Title: Mus musculus Bahcc1 (BAH and coiled-coil domain-containing protein 1)

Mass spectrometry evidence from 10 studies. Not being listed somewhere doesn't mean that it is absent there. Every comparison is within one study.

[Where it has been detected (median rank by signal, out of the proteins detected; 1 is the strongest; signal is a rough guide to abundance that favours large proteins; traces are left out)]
• urine [#1300 of 2000 (1 study)]
• cortical GFP-negative cells [#1700 of 3200 (1 study)]
• IMG microglial cells [#4900 of 8100 (1 study)]

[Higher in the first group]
• Ndufs4 knockout vs non-targeting control [allograft tumors of mouse melanoma cells grown in C57BL/6 mice]: 1.4-fold (n=4)

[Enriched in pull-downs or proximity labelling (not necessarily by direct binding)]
• TAF3 reader-BASU pull-down vs nuclear BASU alone [streptavidin pull-downs of nuclear lysates from mouse embryonic stem cells expressing BASU-tagged constructs]: 3.5-fold (n=4)
• wild-type HDAC1-Flag pull-down vs no-rescue control pull-down [anti-FLAG pull-downs from Hdac1/2 double-knockout mouse embryonic stem cells]: quantified only in HDAC1 WT (n=4)
• BAH-domain-deleted BAHCC1-HA pull-down vs empty vector [anti-HA pull-downs from mouse N2a cells]: quantified only in deltaBAH BAHCC1 (n=3)

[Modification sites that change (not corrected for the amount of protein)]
• S1658 phosphorylation (Q3UHR0): 72 h of epiblast-like cell induction vs untreated [mouse embryonic stem cells (E14TG2a) differentiated towards epiblast-like cells]: 4.4-fold higher (n=4)
• S1658 and/or Y1660 and/or S1662 phosphorylation (Q3UHR0): ruxolitinib and EPO vs EPO alone, wild-type JAK2 [mouse Ba/F3 pro-B cells expressing JAK2]: quantified only in WT RUX+EPO (n=4)
• S2114 phosphorylation (Q3UHR0): Ybx1 shRNA knockdown vs non-targeting shRNA [mouse Ba/F3 pro-B cells expressing JAK2 V617F]: 1.9-fold lower (n=4)
• S2441 phosphorylation (Q3UHR0): 4OHT induction of cRAF-ErT2 (2 h) vs non-induced, both with DMSO [Erk1-knockout, Erk2-null mouse embryonic stem cells expressing analogue-sensitive Erk2 Q103A and inducible cRAF-ErT2]: 1.6-fold lower (n=3)
• S2441 phosphorylation (Q3UHR0): 1-NM-PP1 vs DMSO pretreatment, both with 4OHT induction [Erk1-knockout, Erk2-null mouse embryonic stem cells expressing analogue-sensitive Erk2 Q103A and inducible cRAF-ErT2]: 1.9-fold higher (n=3)